## ABCD3 (ATP binding cassette subfamily D member 3), Felis catus

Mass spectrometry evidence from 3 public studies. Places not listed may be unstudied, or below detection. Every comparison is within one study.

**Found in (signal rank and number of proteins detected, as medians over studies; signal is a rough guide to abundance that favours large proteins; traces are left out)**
  oocytes; #860 of 3200 (1 study)
  renal cortex; #960 of 2600 (1 study)
  connective tissue; #820 of 1800 (1 study)
  renal medulla; #950 of 2400 (1 study)